== RPL27A (Large ribosomal subunit protein eL27z), Arabidopsis thaliana ==

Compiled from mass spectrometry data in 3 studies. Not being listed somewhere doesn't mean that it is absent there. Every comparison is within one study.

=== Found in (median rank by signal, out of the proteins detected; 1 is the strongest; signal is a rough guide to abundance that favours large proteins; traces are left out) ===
- whole plant  rank 5000 of 10000 (1 study)

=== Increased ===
- Cvi-0 vs Col-0, imbibed seeds, polysomal fraction [seeds of Arabidopsis thaliana accession Cvi-0 vs seeds of Arabidopsis thaliana accession Col-0]: 3.6-fold (n=3)

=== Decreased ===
- 150 mM NaCl for 2 days vs untreated, in bes1-D [seedlings of Arabidopsis thaliana bes1-D mutant]: 2.7-fold (n=3)